## Proteome of mock-infected human Calu-3 lung adenocarcinoma cells (rows 1–216 of 7352)

Calu-3 is a human lung adenocarcinoma line with airway epithelial features that expresses ACE2 and TMPRSS2 and is widely used to study SARS-CoV-2. Here the cells were mock-infected as controls in a cross-cell-line infection study. Whole-cell proteins were labelled with TMTpro tags and analysed by LC-MS/MS.

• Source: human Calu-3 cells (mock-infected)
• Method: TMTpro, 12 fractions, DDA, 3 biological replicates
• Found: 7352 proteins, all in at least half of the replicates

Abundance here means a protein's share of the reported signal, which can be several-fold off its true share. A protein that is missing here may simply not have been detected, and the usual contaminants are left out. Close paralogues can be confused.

1. PLEC Plectin [Q15149] | 3.3%
2. AHNAK Neuroblast differentiation-associated protein AHNAK [Q09666] | 1.5%
3. ANXA2 Annexin A2 [P07355] | 1.1%
4. VIM Vimentin [P08670] | 0.93%
5. KRT18 Keratin, type I cytoskeletal 18 [P05783] | 0.93%
6. HSPD1 60 kDa heat shock protein, mitochondrial [P10809] | 0.82%
7. LMNA Prelamin-A/C [P02545] | 0.73%
8. P4HB Protein disulfide-isomerase [P07237] | 0.66%
9. HSP90B1 Endoplasmin [P14625] | 0.66%
10. HSPE1 10 kDa heat shock protein, mitochondrial [P61604] | 0.6%
11. FLNA Filamin-A [P21333] | 0.59%
12. HSPA5 Endoplasmic reticulum chaperone BiP [P11021] | 0.59%
13. NPM1 Nucleophosmin [P06748] | 0.54%
14. H4C1 Histone H4 [P62805] | 0.54%
15. NCL Nucleolin [P19338] | 0.52%
16. PPIB Peptidyl-prolyl cis-trans isomerase B [P23284] | 0.51%
17. HNRNPU Heterogeneous nuclear ribonucleoprotein U [Q00839] | 0.48%
18. SPTAN1 Spectrin alpha chain, non-erythrocytic 1 [Q13813] | 0.47%
19. TOP2A DNA topoisomerase 2-alpha [P11388] | 0.44%
20. SPTBN1 Spectrin beta chain, non-erythrocytic 1 [Q01082] | 0.43%
21. PDIA4 Protein disulfide-isomerase A4 [P13667] | 0.4%
22. PRKDC DNA-dependent protein kinase catalytic subunit [P78527] | 0.4%
23. LRPPRC Leucine-rich PPR motif-containing protein, mitochondrial [P42704] | 0.39%
24. VDAC1 Non-selective voltage-gated ion channel VDAC1 [P21796] | 0.38%
25. HNRNPA2B1 Heterogeneous nuclear ribonucleoproteins A2/B1 [P22626] | 0.38%
26. MYOF Myoferlin [Q9NZM1] | 0.37%
27. PKM Pyruvate kinase PKM [P14618] | 0.37%
28. CANX Calnexin [P27824] | 0.37%
29. HSPA1B Heat shock 70 kDa protein 1B [P0DMV9] | 0.35%
30. HSPA9 Stress-70 protein, mitochondrial [P38646] | 0.34%
31. DSP Desmoplakin [P15924] | 0.33%
32. MYH9 Myosin-9 [P35579] | 0.33%
33. FLNB Filamin-B [O75369] | 0.32%
34. TUFM Elongation factor Tu, mitochondrial [P49411] | 0.3%
35. HNRNPM Heterogeneous nuclear ribonucleoprotein M [P52272] | 0.3%
36. NONO Non-POU domain-containing octamer-binding protein [Q15233] | 0.29%
37. RPN1 Dolichyl-diphosphooligosaccharide--protein glycosyltransferase subunit 1 [P04843] | 0.29%
38. GAPDH Glyceraldehyde-3-phosphate dehydrogenase [P04406] | 0.29%
39. ATP5F1A ATP synthase F(1) complex subunit alpha, mitochondrial [P25705] | 0.28%
40. KTN1 Kinectin [Q86UP2] | 0.27%
41. CALR Calreticulin [P27797] | 0.26%
42. EPPK1 Epiplakin [P58107] | 0.26%
43. ANXA4 Annexin A4 [P09525] | 0.26%
44. PDIA3 Protein disulfide-isomerase A3 [P30101] | 0.25%
45. BCAP31 B-cell receptor-associated protein 31 [P51572] | 0.25%
46. GOT2 Aspartate aminotransferase, mitochondrial [P00505] | 0.25%
47. LMNB1 Lamin-B1 [P20700] | 0.24%
48. SFPQ Splicing factor, proline- and glutamine-rich [P23246] | 0.24%
49. ITGB1 Integrin beta-1 [P05556] | 0.24%
50. HSPA8 Heat shock cognate 71 kDa protein [P11142] | 0.23%
51. SLC25A3 Solute carrier family 25 member 3 [Q00325] | 0.23%
52. XRCC6 X-ray repair cross-complementing protein 6 [P12956] | 0.23%
53. XRCC5 X-ray repair cross-complementing protein 5 [P13010] | 0.22%
54. ATP5F1B ATP synthase F(1) complex subunit beta, mitochondrial [P06576] | 0.21%
55. HADHA Trifunctional enzyme subunit alpha, mitochondrial [P40939] | 0.21%
56. HNRNPA1 Heterogeneous nuclear ribonucleoprotein A1 [P09651] | 0.21%
57. VDAC2 Non-selective voltage-gated ion channel VDAC2 [P45880] | 0.21%
58. HSD17B4 Peroxisomal multifunctional enzyme type 2 [P51659] | 0.21%
59. JUP Junction plakoglobin [P14923] | 0.19%
60. ACTN4 Alpha-actinin-4 [O43707] | 0.19%
61. GANAB Neutral alpha-glucosidase AB [Q14697] | 0.19%
62. ERBB2 Receptor tyrosine-protein kinase erbB-2 [P04626] | 0.18%
63. TOP1 DNA topoisomerase 1 [P11387] | 0.18%
64. DYNC1H1 Cytoplasmic dynein 1 heavy chain 1 [Q14204] | 0.18%
65. HSP90AB1 Heat shock protein HSP 90-beta [P08238] | 0.18%
66. DHX9 ATP-dependent RNA helicase A [Q08211] | 0.18%
67. MATR3 Matrin-3 [P43243] | 0.17%
68. CLTC Clathrin heavy chain 1 [Q00610] | 0.17%
69. DDX21 Nucleolar RNA helicase 2 [Q9NR30] | 0.17%
70. RALY RNA-binding protein Raly [Q9UKM9] | 0.17%
71. SF3B1 Splicing factor 3B subunit 1 [O75533] | 0.17%
72. PARP1 Poly [ADP-ribose] polymerase 1 [P09874] | 0.17%
73. TPR Nucleoprotein TPR [P12270] | 0.17%
74. PDIA6 Protein disulfide-isomerase A6 [Q15084] | 0.17%
75. PRKCSH Glucosidase 2 subunit beta [P14314] | 0.17%
76. ATP2A2 Sarcoplasmic/endoplasmic reticulum calcium ATPase 2 [P16615] | 0.16%
77. HNRNPL Heterogeneous nuclear ribonucleoprotein L [P14866] | 0.16%
78. TFRC Transferrin receptor protein 1 [P02786] | 0.16%
79. ATP1A1 Sodium/potassium-transporting ATPase subunit alpha-1 [P05023] | 0.16%
80. ENO1 Alpha-enolase [P06733] | 0.16%
81. ACADVL Very long-chain specific acyl-CoA dehydrogenase, mitochondrial [P49748] | 0.16%
82. HNRNPK Heterogeneous nuclear ribonucleoprotein K [P61978] | 0.16%
83. ILF3 Interleukin enhancer-binding factor 3 [Q12906] | 0.16%
84. CKAP4 Cytoskeleton-associated protein 4 [Q07065] | 0.16%
85. HNRNPA3 Heterogeneous nuclear ribonucleoprotein A3 [P51991] | 0.15%
86. RTN4 Reticulon-4 [Q9NQC3] | 0.15%
87. FASN Fatty acid synthase [P49327] | 0.15%
88. SHMT2 Serine hydroxymethyltransferase, mitochondrial [P34897] | 0.15%
89. RPS3A Small ribosomal subunit protein eS1 [P61247] | 0.15%
90. HSPA4 Heat shock 70 kDa protein 4 [P34932] | 0.15%
91. SNRNP200 U5 small nuclear ribonucleoprotein 200 kDa helicase [O75643] | 0.15%
92. MDH2 Malate dehydrogenase, mitochondrial [P40926] | 0.15%
93. RPS2 Small ribosomal subunit protein uS5 [P15880] | 0.15%
94. HYOU1 Hypoxia up-regulated protein 1 [Q9Y4L1] | 0.15%
95. PPIA Peptidyl-prolyl cis-trans isomerase A [P62937] | 0.15%
96. ETFA Electron transfer flavoprotein subunit alpha, mitochondrial [P13804] | 0.15%
97. RAB7A Ras-related protein Rab-7a [P51149] | 0.15%
98. IMMT MICOS complex subunit MIC60 [Q16891] | 0.15%
99. ETFB Electron transfer flavoprotein subunit beta [P38117] | 0.14%
100. PRPF8 Pre-mRNA-processing-splicing factor 8 [Q6P2Q9] | 0.14%
101. RPL4 Large ribosomal subunit protein uL4 [P36578] | 0.14%
102. TRIM28 Transcription intermediary factor 1-beta [Q13263] | 0.14%
103. CS Citrate synthase, mitochondrial [O75390] | 0.14%
104. ALDOA Fructose-bisphosphate aldolase A [P04075] | 0.14%
105. LAMA3 Laminin subunit alpha-3 [Q16787] | 0.14%
106. PPL Periplakin [O60437] | 0.14%
107. PHB2 Prohibitin-2 [Q99623] | 0.13%
108. ECH1 Delta(3,5)-Delta(2,4)-dienoyl-CoA isomerase, mitochondrial [Q13011] | 0.13%
109. PGK1 Phosphoglycerate kinase 1 [P00558] | 0.13%
110. RSL1D1 Ribosomal L1 domain-containing protein 1 [O76021] | 0.13%
111. TRAP1 Heat shock protein 75 kDa, mitochondrial [Q12931] | 0.13%
112. CTNNA1 Catenin alpha-1 [P35221] | 0.13%
113. MACROH2A1 Core histone macro-H2A.1 [O75367] | 0.13%
114. TFAM Transcription factor A, mitochondrial [Q00059] | 0.13%
115. HMGA1 High mobility group protein HMG-I/HMG-Y [P17096] | 0.13%
116. LMAN1 Protein ERGIC-53 [P49257] | 0.13%
117. LRRC59 Leucine-rich repeat-containing protein 59 [Q96AG4] | 0.13%
118. RPL6 Large ribosomal subunit protein eL6 [Q02878] | 0.12%
119. VCL Vinculin [P18206] | 0.12%
120. PRDX3 Thioredoxin-dependent peroxide reductase, mitochondrial [P30048] | 0.12%
121. HNRNPD Heterogeneous nuclear ribonucleoprotein D0 [Q14103] | 0.12%
122. UGGT1 UDP-glucose:glycoprotein glucosyltransferase 1 [Q9NYU2] | 0.12%
123. HNRNPC Heterogeneous nuclear ribonucleoproteins C1/C2 [P07910] | 0.12%
124. HSP90AA1 Heat shock protein HSP 90-alpha [P07900] | 0.12%
125. LDHA L-lactate dehydrogenase A chain [P00338] | 0.12%
126. STIP1 Stress-induced-phosphoprotein 1 [P31948] | 0.12%
127. H1-5 Histone H1.5 [P16401] | 0.12%
128. IQGAP1 Ras GTPase-activating-like protein IQGAP1 [P46940] | 0.12%
129. ACAA2 3-ketoacyl-CoA thiolase, mitochondrial [P42765] | 0.12%
130. NUMA1 Nuclear mitotic apparatus protein 1 [Q14980] | 0.12%
131. TMED10 Transmembrane emp24 domain-containing protein 10 [P49755] | 0.11%
132. TKT Transketolase [P29401] | 0.11%
133. VCP Transitional endoplasmic reticulum ATPase [P55072] | 0.11%
134. ESYT1 Extended synaptotagmin-1 [Q9BSJ8] | 0.11%
135. RRBP1 Ribosome-binding protein 1 [Q9P2E9] | 0.11%
136. LBR Delta(14)-sterol reductase LBR [Q14739] | 0.11%
137. VDAC3 Non-selective voltage-gated ion channel VDAC3 [Q9Y277] | 0.11%
138. UQCRC2 Cytochrome b-c1 complex subunit 2, mitochondrial [P22695] | 0.11%
139. LAMC2 Laminin subunit gamma-2 [Q13753] | 0.11%
140. HNRNPF Heterogeneous nuclear ribonucleoprotein F [P52597] | 0.11%
141. SF3B3 Splicing factor 3B subunit 3 [Q15393] | 0.11%
142. LAMB3 Laminin subunit beta-3 [Q13751] | 0.11%
143. HNRNPA0 Heterogeneous nuclear ribonucleoprotein A0 [Q13151] | 0.11%
144. RPS4X Small ribosomal subunit protein eS4, X isoform [P62701] | 0.11%
145. CTSD Cathepsin D [P07339] | 0.11%
146. RBM14 RNA-binding protein 14 [Q96PK6] | 0.11%
147. MYO6 Unconventional myosin-VI [Q9UM54] | 0.1%
148. RPS11 Small ribosomal subunit protein uS17 [P62280] | 0.1%
149. EEF2 Elongation factor 2 [P13639] | 0.1%
150. RPL10A Large ribosomal subunit protein uL1 [P62906] | 0.1%
151. RPL7 Large ribosomal subunit protein uL30 [P18124] | 0.1%
152. ACO2 Aconitate hydratase, mitochondrial [Q99798] | 0.1%
153. UQCRC1 Cytochrome b-c1 complex subunit 1, mitochondrial [P31930] | 0.1%
154. PTBP1 Polypyrimidine tract-binding protein 1 [P26599] | 0.1%
155. ATP1B1 Sodium/potassium-transporting ATPase subunit beta-1 [P05026] | 0.1%
156. LMAN2 Vesicular integral-membrane protein VIP36 [Q12907] | 0.1%
157. EZR Ezrin [P15311] | 0.1%
158. DHX15 ATP-dependent RNA helicase DHX15 [O43143] | 0.1%
159. NCEH1 Neutral cholesterol ester hydrolase 1 [Q6PIU2] | 0.1%
160. HK1 Hexokinase-1 [P19367] | 0.099%
161. CCT5 T-complex protein 1 subunit epsilon [P48643] | 0.099%
162. RPL3 Large ribosomal subunit protein uL3 [P39023] | 0.099%
163. SLC3A2 Amino acid transporter heavy chain SLC3A2 [P08195] | 0.098%
164. HKDC1 Hexokinase HKDC1 [Q2TB90] | 0.098%
165. CALU Calumenin [O43852] | 0.098%
166. RPS3 Small ribosomal subunit protein uS3 [P23396] | 0.097%
167. ACAT1 Acetyl-CoA acetyltransferase, mitochondrial [P24752] | 0.096%
168. HADHB Trifunctional enzyme subunit beta, mitochondrial [P55084] | 0.096%
169. MLEC Malectin [Q14165] | 0.096%
170. CTTN Src substrate cortactin [Q14247] | 0.096%
171. CCT8 T-complex protein 1 subunit theta [P50990] | 0.096%
172. SUPT16H FACT complex subunit SPT16 [Q9Y5B9] | 0.095%
173. FH Fumarate hydratase, mitochondrial [P07954] | 0.095%
174. IDH2 Isocitrate dehydrogenase [NADP], mitochondrial [P48735] | 0.094%
175. SLC25A5 ADP/ATP translocase 2 [P05141] | 0.094%
176. LMNB2 Lamin-B2 [Q03252] | 0.093%
177. ILF2 Interleukin enhancer-binding factor 2 [Q12905] | 0.092%
178. SRSF3 Serine/arginine-rich splicing factor 3 [P84103] | 0.091%
179. HEXB Beta-hexosaminidase subunit beta [P07686] | 0.091%
180. TCOF1 Treacle protein [Q13428] | 0.09%
181. S100A10 Protein S100-A10 [P60903] | 0.09%
182. RPL7A Large ribosomal subunit protein eL8 [P62424] | 0.089%
183. TXNDC5 Thioredoxin domain-containing protein 5 [Q8NBS9] | 0.089%
184. ANXA1 Annexin A1 [P04083] | 0.089%
185. H2AC20 Histone H2A type 2-C [Q16777] | 0.089%
186. NOP56 Nucleolar protein 56 [O00567] | 0.089%
187. TPI1 Triosephosphate isomerase [P60174] | 0.089%
188. PFN1 Profilin-1 [P07737] | 0.088%
189. PRDX1 Peroxiredoxin-1 [Q06830] | 0.088%
190. DDB1 DNA damage-binding protein 1 [Q16531] | 0.088%
191. CORO1C Coronin-1C [Q9ULV4] | 0.088%
192. ITPR3 Inositol 1,4,5-trisphosphate-gated calcium channel ITPR3 [Q14573] | 0.088%
193. LDHB L-lactate dehydrogenase B chain [P07195] | 0.087%
194. SLC12A2 Solute carrier family 12 member 2 [P55011] | 0.087%
195. VAPA Vesicle-associated membrane protein-associated protein A [Q9P0L0] | 0.087%
196. EPRS1 Bifunctional glutamate/proline--tRNA ligase [P07814] | 0.086%
197. IARS2 Isoleucine--tRNA ligase, mitochondrial [Q9NSE4] | 0.086%
198. SSB Lupus La protein [P05455] | 0.086%
199. HNRNPR Heterogeneous nuclear ribonucleoprotein R [O43390] | 0.086%
200. CCT7 T-complex protein 1 subunit eta [Q99832] | 0.086%
201. MKI67 Proliferation marker protein Ki-67 [P46013] | 0.085%
202. SF3A1 Splicing factor 3A subunit 1 [Q15459] | 0.085%
203. ATP5PO ATP synthase peripheral stalk subunit OSCP, mitochondrial [P48047] | 0.085%
204. GFM1 Elongation factor G, mitochondrial [Q96RP9] | 0.084%
205. DDX5 Probable ATP-dependent RNA helicase DDX5 [P17844] | 0.084%
206. CD59 CD59 glycoprotein [P13987] | 0.084%
207. SERPINA3 Alpha-1-antichymotrypsin [P01011] | 0.084%
208. RAB10 Ras-related protein Rab-10 [P61026] | 0.083%
209. FBL rRNA 2'-O-methyltransferase fibrillarin [P22087] | 0.083%
210. PITRM1 Presequence protease, mitochondrial [Q5JRX3] | 0.083%
211. SF3B2 Splicing factor 3B subunit 2 [Q13435] | 0.083%
212. ATP5F1C ATP synthase F(1) complex subunit gamma, mitochondrial [P36542] | 0.082%
213. HNRNPAB Heterogeneous nuclear ribonucleoprotein A/B [Q99729] | 0.082%
214. PHB1 Prohibitin 1 [P35232] | 0.081%
215. RCN1 Reticulocalbin-1 [Q15293] | 0.081%
216. EIF4G1 Eukaryotic translation initiation factor 4 gamma 1 [Q04637] | 0.081%

Cytoskeletal and membrane-associated proteins lead the list: plectin, AHNAK, annexin A2, vimentin and keratin 18, with the epithelial junction proteins desmoplakin and epiplakin further down. Very large proteins such as plectin and AHNAK yield many peptides, which can inflate their apparent rank in intensity-based estimates. The three replicates are technical repeats of the LC-MS/MS assay, not independent cultures.